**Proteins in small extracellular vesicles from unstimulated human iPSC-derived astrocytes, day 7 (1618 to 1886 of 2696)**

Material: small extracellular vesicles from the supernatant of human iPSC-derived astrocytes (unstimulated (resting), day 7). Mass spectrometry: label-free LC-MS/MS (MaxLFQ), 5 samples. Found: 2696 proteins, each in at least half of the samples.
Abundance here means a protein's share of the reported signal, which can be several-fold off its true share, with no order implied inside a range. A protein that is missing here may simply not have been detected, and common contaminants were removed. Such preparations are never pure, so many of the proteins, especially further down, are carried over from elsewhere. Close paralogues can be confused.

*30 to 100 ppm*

| gene | description | known location |
| --- | --- | --- |
| BDH2 | Dehydrogenase/reductase SDR family member 6 | cytoplasm |
| BTF3 | Transcription factor BTF3 | cytoplasm and nucleus |
| BTN2A1 | Butyrophilin subfamily 2 member A1 | membrane |
| CASP3 | Caspase-3 | cytoplasm |
| CNNM3 | Metal transporter CNNM3 | cell membrane |
| COLEC12 | Collectin-12 | membrane |
| COPS6 | COP9 signalosome complex subunit 6 | nucleus and cytoplasm |
| CPNE4 | Copine-4 |  |
| CSNK2A2 | Casein kinase II subunit alpha' | nucleus and cytoplasm |
| CUL4A | Cullin-4A |  |
| DBI | Acyl-CoA-binding protein | endoplasmic reticulum and Golgi |
| DCLK2 | Serine/threonine-protein kinase DCLK2 | cytoplasm and cytoskeleton |
| DPYS | Dihydropyrimidinase |  |
| ECHS1 | Enoyl-CoA hydratase, mitochondrial | mitochondrion |
| EHBP1 | EH domain-binding protein 1 | cytoplasm and membrane |
| EVA1C | Protein eva-1 homolog C | membrane |
| FARSB | Phenylalanine--tRNA ligase beta subunit | cytoplasm |
| FIBCD1 | Fibrinogen C domain-containing protein 1 | membrane |
| GDPD5 | Glycerophosphodiester phosphodiesterase domain-containing protein 5 | endomembrane system and cytoplasm |
| GLIPR1 | Glioma pathogenesis-related protein 1 | membrane |
| GNS | N-acetylglucosamine-6-sulfatase | lysosome |
| HINT3 | Adenosine 5'-monophosphoramidase HINT3 | cytoplasm and nucleus |
| HNRNPC | Heterogeneous nuclear ribonucleoproteins C1/C2 | nucleus |
| HNRNPH1 | Heterogeneous nuclear ribonucleoprotein H | nucleus and nucleoplasm |
| KCND3 | A-type voltage-gated potassium channel KCND3 | cell membrane and sarcolemma |
| KIF1A | Kinesin-like protein KIF1A | cytoplasm and cytoskeleton |
| MCC | Colorectal mutant cancer protein | cell membrane and cell projection |
| ME1 | NADP-dependent malic enzyme | cytoplasm |
| MLEC | Malectin | endoplasmic reticulum |
| NCS1 | Neuronal calcium sensor 1 | Golgi and postsynaptic density |
| NF1 | Neurofibromin | nucleus and nucleolus |
| NHLRC2 | NHL repeat-containing protein 2 | cytoplasm and cytosol |
| NHS | Actin remodeling regulator NHS | apical cell membrane and cell projection |
| NIT1 | Deaminated glutathione amidase | mitochondrion and cytoplasm |
| PARP4 | Protein mono-ADP-ribosyltransferase PARP4 | cytoplasm and nucleus |
| PCDH1 | Protocadherin-1 | cell junction and cell membrane |
| PCYT2 | Ethanolamine-phosphate cytidylyltransferase |  |
| PEF1 | Peflin | cytoplasm and endoplasmic reticulum |
| PGM2 | Phosphopentomutase | cytoplasm and cytosol |
| PI4K2A | Phosphatidylinositol 4-kinase type 2-alpha | Golgi and membrane raft |
| PIN4 | Peptidyl-prolyl cis-trans isomerase NIMA-interacting 4 | nucleus and nucleolus |
| PIP4K2A | Phosphatidylinositol 5-phosphate 4-kinase type-2 alpha | cell membrane and nucleus |
| PKLR | Pyruvate kinase PKLR |  |
| PLEKHO2 | Pleckstrin homology domain-containing family O member 2 |  |
| PPP3R1 | Calcineurin subunit B type 1 | cytoplasm and cytosol |
| PRKAR1A | cAMP-dependent protein kinase type I-alpha regulatory subunit | cell membrane |
| PRPSAP2 | Phosphoribosyl pyrophosphate synthase-associated protein 2 |  |
| PTMS | Parathymosin |  |
| RDH11 | Retinol dehydrogenase 11 | endoplasmic reticulum |
| RECK | Reversion-inducing cysteine-rich protein with Kazal motifs | cell membrane |
| RIPOR1 | Rho family-interacting cell polarization regulator 1 | cytoplasm and Golgi |
| RIT1 | GTP-binding protein Rit1 | cell membrane |
| ROR1 | Inactive tyrosine-protein kinase transmembrane receptor ROR1 | membrane and cell projection |
| RPL36 | Large ribosomal subunit protein eL36 | cytoplasm and cytosol |
| SAR1A | Small COPII coat GTPase SAR1A | endoplasmic reticulum and Golgi |
| SKIC3 | Superkiller complex protein 3 | cytoplasm and nucleus |
| SNCA | Alpha-synuclein | cytoplasm and membrane |
| TMED2 | Transmembrane emp24 domain-containing protein 2 | cytoplasmic vesicle membrane and cytoplasmic vesicle |
| TNFRSF10B | Tumor necrosis factor receptor superfamily member 10B | membrane |
| TRIM16 | Tripartite motif-containing protein 16 | cytoplasm |
| UCHL3 | Ubiquitin carboxyl-terminal hydrolase isozyme L3 | cytoplasm |
| UNC119B | Protein unc-119 homolog B | cell projection and cilium |
| VAV2 | Guanine nucleotide exchange factor VAV2 |  |
| VPS36 | Vacuolar protein-sorting-associated protein 36 | cytoplasm and endosome |
| VPS37C | Vacuolar protein sorting-associated protein 37C | late endosome membrane |
| XRCC5 | X-ray repair cross-complementing protein 5 | nucleus and nucleolus |

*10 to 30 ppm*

| symbol | protein | known location |
| --- | --- | --- |
| ACADS | Short-chain specific acyl-CoA dehydrogenase, mitochondrial | mitochondrion |
| ACO1 | Cytoplasmic aconitate hydratase | cytoplasm and cytosol |
| ACO2 | Aconitate hydratase, mitochondrial | mitochondrion |
| ACSS2 | Acetyl-coenzyme A synthetase, cytoplasmic | cytoplasm and cytosol |
| ACTR10 | Actin-related protein 10 | cytoplasm and cytoskeleton |
| AGFG1 | Arf-GAP domain and FG repeat-containing protein 1 | nucleus and cytoplasmic vesicle |
| AGL | Glycogen debranching enzyme | cytoplasm |
| ALAD | Delta-aminolevulinic acid dehydratase | cytoplasm and cytosol |
| ANKIB1 | Ankyrin repeat and IBR domain-containing protein 1 |  |
| ARHGAP5 | Rho GTPase-activating protein 5 | cytoplasm and cell membrane |
| ARHGEF10 | Rho guanine nucleotide exchange factor 10 |  |
| ARPC5L | Actin-related protein 2/3 complex subunit 5-like protein | cytoplasm and cytoskeleton |
| ATP6V1D | V-type proton ATPase subunit D | membrane and cytoplasmic vesicle |
| BCAP31 | B-cell receptor-associated protein 31 | endoplasmic reticulum |
| BCR | Breakpoint cluster region protein | postsynaptic density and cell projection |
| BTF3L4 | Transcription factor BTF3 homolog 4 |  |
| C11orf54 | Ester hydrolase C11orf54 | nucleus and cytoplasm |
| C2CD5 | C2 domain-containing protein 5 | cytoplasmic vesicle membrane and cytoplasm |
| CA14 | Carbonic anhydrase 14 | membrane |
| CAPN7 | Calpain-7 | nucleus |
| CARM1 | Histone-arginine methyltransferase CARM1 | nucleus and cytoplasm |
| CBR3 | Carbonyl reductase [NADPH] 3 | cytoplasm |
| CCDC6 | Coiled-coil domain-containing protein 6 | cytoplasm and cytoskeleton |
| CCNYL1 | Cyclin-Y-like protein 1 | cell membrane |
| CCS | Copper chaperone for superoxide dismutase | cytoplasm |
| CDK1 | Cyclin-dependent kinase 1 | nucleus and cytoplasm |
| CETN2 | Centrin-2 | cytoplasm and cytoskeleton |
| CFB | Complement factor B | secreted and cell surface |
| CIAO1 | Probable cytosolic iron-sulfur protein assembly protein CIAO1 | cytoplasm |
| CLEC18C/CLEC18A/CLEC18B | C-type lectin domain family 18 member C | secreted and endoplasmic reticulum |
| CLIP2 | CAP-Gly domain-containing linker protein 2 | cytoplasm and cytoskeleton |
| COL4A2 | Collagen alpha-2(IV) chain | secreted and extracellular space |
| COPZ1 | Coatomer subunit zeta-1 | cytoplasm and Golgi |
| CPNE8 | Copine-8 |  |
| CSK | Tyrosine-protein kinase CSK | cytoplasm and cell membrane |
| CSNK1A1/CSNK1A1L | Casein kinase I isoform alpha | cytoplasm and cytoskeleton |
| DENND2B | DENN domain-containing protein 2B | cytoplasm and cell cortex |
| DENR | Density-regulated protein | cytoplasm |
| DGKA | Diacylglycerol kinase alpha | cytoplasm and cytosol |
| DHRS7 | Dehydrogenase/reductase SDR family member 7 | endoplasmic reticulum |
| DLG5 | Disks large homolog 5 | cell junction and cell membrane |
| DNAJB2 | DnaJ homolog subfamily B member 2 | cytoplasm and nucleus |
| DVL3 | Segment polarity protein dishevelled homolog DVL-3 | cytoplasm |
| DYSF | Dysferlin | cell membrane and sarcolemma |
| EFHD2 | EF-hand domain-containing protein D2 | membrane raft |
| EFR3B | Protein EFR3 homolog B | cell membrane and cytoplasm |
| EIF3E | Eukaryotic translation initiation factor 3 subunit E |  |
| EIF3G | Eukaryotic translation initiation factor 3 subunit G | cytoplasm and nucleus |
| EIF3H | Eukaryotic translation initiation factor 3 subunit H | cytoplasm |
| EIF4B | Eukaryotic translation initiation factor 4B |  |
| ENDOD1 | Endonuclease domain-containing 1 protein | secreted |
| EPS8 | Epidermal growth factor receptor kinase substrate 8 | cytoplasm and cell cortex |
| ERP44 | Endoplasmic reticulum resident protein 44 | endoplasmic reticulum |
| ETHE1 | Persulfide dioxygenase ETHE1, mitochondrial | cytoplasm and nucleus |
| FAM114A1 | Protein NOXP20 | cytoplasm |
| FGFR1 | Fibroblast growth factor receptor 1 | cell membrane and nucleus |
| FMN2 | Formin-2 | cytoplasm and cytoskeleton |
| FNBP1 | Formin-binding protein 1 | cytoplasm and cytoskeleton |
| GAPVD1 | GTPase-activating protein and VPS9 domain-containing protein 1 | membrane and endosome |
| GAS7 | Growth arrest-specific protein 7 | cytoplasm |
| GCLM | Glutamate--cysteine ligase regulatory subunit |  |
| GFUS | GDP-L-fucose synthase |  |
| GMPPA | Mannose-1-phosphate guanylyltransferase regulatory subunit alpha | cytoplasm |
| GNL1 | Guanine nucleotide-binding protein-like 1 |  |
| GNPDA1 | Glucosamine-6-phosphate deaminase 1 | cytoplasm |
| GOT2 | Aspartate aminotransferase, mitochondrial | mitochondrion and cell membrane |
| HACD3 | Very-long-chain (3R)-3-hydroxyacyl-CoA dehydratase 3 | endoplasmic reticulum |
| HAS3 | Hyaluronan synthase 3 | cell membrane and Golgi |
| HNRNPU | Heterogeneous nuclear ribonucleoprotein U | nucleus and chromosome |
| HSD17B4 | Peroxisomal multifunctional enzyme type 2 | peroxisome |
| IFITM2 | Interferon-induced transmembrane protein 2 | cell membrane and lysosome |
| IFT25 | Intraflagellar transport protein 25 homolog | cell projection and cilium |
| IPO4 | Importin-4 | cytoplasm and nucleus |
| ITFG1 | T-cell immunomodulatory protein | secreted and membrane |
| JPT1 | Jupiter microtubule associated homolog 1 | nucleus and cytoplasm |
| KCNN3 | Small conductance calcium-activated potassium channel protein 3 | cell membrane and cytoplasm |
| KIF5A | Kinesin heavy chain isoform 5A | cytoplasm and perinuclear region |
| KIFBP | KIF-binding protein | cytoplasm and cytoskeleton |
| KLC2 | Kinesin light chain 2 | cytoplasm and cytoskeleton |
| KLC4 | Kinesin light chain 4 | cytoplasm and cytoskeleton |
| KPNA1 | Importin subunit alpha-5 | cytoplasm and nucleus |
| KTN1 | Kinectin | endoplasmic reticulum |
| LAMTOR2 | Ragulator complex protein LAMTOR2 | late endosome membrane and lysosome |
| LMAN1 | Protein ERGIC-53 | endoplasmic reticulum and Golgi |
| LMNB1 | Lamin-B1 | nucleus |
| LPL | Lipoprotein lipase | cell membrane and secreted |
| LRRC1 | Leucine-rich repeat-containing protein 1 | cytoplasm and membrane |
| LRRC40 | Leucine-rich repeat-containing protein 40 |  |
| LRRC59 | Leucine-rich repeat-containing protein 59 | microsome membrane and endoplasmic reticulum |
| LYPLA2 | Acyl-protein thioesterase 2 | cytoplasm |
| LZIC | Protein LZIC |  |
| M6PR | Cation-dependent mannose-6-phosphate receptor | lysosome |
| MANF | Mesencephalic astrocyte-derived neurotrophic factor | secreted and endoplasmic reticulum |
| MPST | 3-mercaptopyruvate sulfurtransferase | cytoplasm and mitochondrion |
| MSRA | Mitochondrial peptide methionine sulfoxide reductase | mitochondrion and cytoplasm |
| MTOR | Serine/threonine-protein kinase mTOR | lysosome and endoplasmic reticulum |
| MXRA7 | Matrix-remodeling-associated protein 7 | membrane |
| NAA10 | N-alpha-acetyltransferase 10 | cytoplasm and nucleus |
| NAA15 | N-alpha-acetyltransferase 15, NatA auxiliary subunit | cytoplasm and nucleus |
| NAE1 | NEDD8-activating enzyme E1 regulatory subunit | cell membrane |
| NANS | N-acetylneuraminate-9-phosphate synthase |  |
| NCK1 | SH2/SH3 adapter protein NCK1 | cytoplasm and endoplasmic reticulum |
| NDRG2 | Protein NDRG2 | cytoplasm and perinuclear region |
| NECTIN3 | Nectin-3 | cell membrane and postsynaptic cell membrane |
| NGFR | Tumor necrosis factor receptor superfamily member 16 | cell membrane and cytoplasm |
| NHSL3 | NHS-like protein 3 |  |
| NRDC | Nardilysin | mitochondrion and cell projection |
| NT5C2 | Cytosolic purine 5'-nucleotidase | cytoplasm and cytosol |
| NUDCD2 | NudC domain-containing protein 2 | chromosome and centromere |
| NUDT3 | Diphosphoinositol polyphosphate phosphohydrolase 1 | cytoplasm and nucleus |
| NUMBL | Numb-like protein | cytoplasm |
| OCLN | Occludin | cell membrane and cell junction |
| OTUD7B | OTU domain-containing protein 7B | cytoplasm and nucleus |
| PACS1 | Phosphofurin acidic cluster sorting protein 1 | Golgi |
| PBDC1 | Protein PBDC1 |  |
| PCYOX1 | Prenylcysteine oxidase 1 | lysosome |
| PGP | Glycerol-3-phosphate phosphatase |  |
| PHACTR4 | Phosphatase and actin regulator 4 | cytoplasm and cell projection |
| PIP5K1C | Phosphatidylinositol 4-phosphate 5-kinase type-1 gamma | cell membrane and endomembrane system |
| PIR | Pirin | nucleus and cytoplasm |
| PLAT | Tissue-type plasminogen activator | secreted and extracellular space |
| PLEKHB2 | Pleckstrin homology domain-containing family B member 2 | recycling endosome membrane |
| PLEKHO1 | Pleckstrin homology domain-containing family O member 1 | cell membrane and nucleus |
| PLTP | Phospholipid transfer protein | secreted and nucleus |
| PNP | Purine nucleoside phosphorylase | cytoplasm |
| POR | NADPH--cytochrome P450 reductase | endoplasmic reticulum |
| PPIL1 | Peptidyl-prolyl cis-trans isomerase-like 1 | nucleus |
| PREPL | Prolyl endopeptidase-like | cytoplasm and cytosol |
| PRKAR2B | cAMP-dependent protein kinase type II-beta regulatory subunit | cytoplasm and cell membrane |
| PSMB2 | Proteasome subunit beta type-2 | cytoplasm and nucleus |
| PSMB3 | Proteasome subunit beta type-3 | cytoplasm and nucleus |
| PSMB8 | Proteasome subunit beta type-8 | cytoplasm and nucleus |
| PSMD9 | 26S proteasome non-ATPase regulatory subunit 9 |  |
| PTMA | Prothymosin alpha | nucleus |
| PTP4A1 | Protein tyrosine phosphatase type IVA 1 | cell membrane and early endosome |
| PTPRG | Receptor-type tyrosine-protein phosphatase gamma | membrane |
| PTPRM | Receptor-type tyrosine-protein phosphatase mu | cell membrane |
| PTPRS | Receptor-type tyrosine-protein phosphatase S | cell membrane and cell projection |
| PTRHD1 | Putative peptidyl-tRNA hydrolase PTRHD1 |  |
| PXN | Paxillin | cytoplasm and cytoskeleton |
| QKI | KH domain-containing RNA-binding protein QKI | nucleus and cytoplasm |
| RAB2B | Ras-related protein Rab-2B | cell membrane and endoplasmic reticulum |
| RABGGTA | Geranylgeranyl transferase type-2 subunit alpha |  |
| RASA1 | Ras GTPase-activating protein 1 | cytoplasm |
| RASA2 | Ras GTPase-activating protein 2 | cytoplasm and perinuclear region |
| RASAL2 | Ras GTPase-activating protein nGAP |  |
| RGN | Regucalcin | cytoplasm |
| RHOJ | Rho-related GTP-binding protein RhoJ | cell membrane |
| RPL36A | Large ribosomal subunit protein eL42 | cytoplasm |
| RPL38 | Large ribosomal subunit protein eL38 | cytoplasm |
| RPS15 | Small ribosomal subunit protein uS19 | cytoplasm |
| RPS6KA3 | Ribosomal protein S6 kinase alpha-3 | nucleus and cytoplasm |
| RTRAF | RNA transcription, translation and transport factor protein | nucleus and cytoplasm |
| S100A8 | Protein S100-A8 | secreted and cytoplasm |
| SCAMP1 | Secretory carrier-associated membrane protein 1 | Golgi and recycling endosome membrane |
| SCP2 | Sterol carrier protein 2 | peroxisome and cytoplasm |
| SEC22B | Vesicle-trafficking protein SEC22b | endoplasmic reticulum and Golgi |
| SEMA5B | Semaphorin-5B | membrane |
| SERPINB8 | Serpin B8 | cytoplasm |
| SHISA4 | Protein shisa-4 | membrane |
| SHMT2 | Serine hydroxymethyltransferase, mitochondrial | mitochondrion and cytoplasm |
| SHTN1 | Shootin-1 | perikaryon and cell projection |
| SLC15A2 | Solute carrier family 15 member 2 | apical cell membrane and cytoplasmic vesicle |
| SLC35F6 | Solute carrier family 35 member F6 | mitochondrion and lysosome |
| SMAD1 | Mothers against decapentaplegic homolog 1 | cytoplasm and nucleus |
| SNAP29 | Synaptosomal-associated protein 29 | cytoplasm and Golgi |
| SNRPD3 | Small nuclear ribonucleoprotein Sm D3 | cytoplasm and cytosol |
| SNX5 | Sorting nexin-5 | endosome and early endosome |
| SORD | Sorbitol dehydrogenase | mitochondrion and cell projection |
| SPECC1 | Cytospin-B | nucleus and membrane |
| SPPL2A | Signal peptide peptidase-like 2A | late endosome membrane and lysosome |
| SRP14 | Signal recognition particle 14 kDa protein | cytoplasm |
| STK11 | Serine/threonine-protein kinase STK11 | nucleus and cytoplasm |
| STK25 | Serine/threonine-protein kinase 25 | cytoplasm and Golgi |
| SYNM | Synemin | cytoplasm and cytoskeleton |
| TAGLN3 | Transgelin-3 |  |
| TGFB2 | Transforming growth factor beta-2 proprotein | secreted and extracellular space |
| TIMP1 | Metalloproteinase inhibitor 1 | secreted |
| TMEM106B | Transmembrane protein 106B | late endosome membrane and lysosome |
| TNPO2 | Transportin-2 | cytoplasm and nucleus |
| TPBG | Trophoblast glycoprotein | cell membrane |
| TRIOBP | TRIO and F-actin-binding protein | nucleus and cytoplasm |
| TRIP10 | Cdc42-interacting protein 4 | cytoplasm and cytoskeleton |
| TRIP12 | E3 ubiquitin-protein ligase TRIP12 | nucleus and nucleoplasm |
| TSNAX | Translin-associated protein X | cytoplasm and perinuclear region |
| TSPAN3 | Tetraspanin-3 | membrane |
| TTC7B | Tetratricopeptide repeat protein 7B | cytoplasm and cytosol |
| TXNDC5 | Thioredoxin domain-containing protein 5 | endoplasmic reticulum |
| UBE2K | Ubiquitin-conjugating enzyme E2 K | cytoplasm |
| UEVLD | Ubiquitin-conjugating enzyme E2 variant 3 |  |
| UFM1 | Ubiquitin-fold modifier 1 | nucleus and cytoplasm |
| UNC45A | Protein unc-45 homolog A | cytoplasm and perinuclear region |
| UPF1 | Regulator of nonsense transcripts 1 | cytoplasm and p-body |
| UROD | Uroporphyrinogen decarboxylase | cytoplasm and cytosol |
| USP46 | Ubiquitin carboxyl-terminal hydrolase 46 | cytoplasm |
| USP47 | Ubiquitin carboxyl-terminal hydrolase 47 | cytoplasm |
| VPS13C | Intermembrane lipid transfer protein VPS13C | mitochondrion and lipid droplet |
| VPS45 | Vacuolar protein sorting-associated protein 45 | Golgi and endosome membrane |
| WASF1 | Actin-binding protein WASF1 | cytoplasm and cytoskeleton |
| WBP2 | WW domain-binding protein 2 | cytoplasm and nucleus |
| XPO7 | Exportin-7 | cytoplasm and nucleus |
| XPOT | Exportin-T | nucleus and cytoplasm |
| XRCC6 | X-ray repair cross-complementing protein 6 | nucleus and chromosome |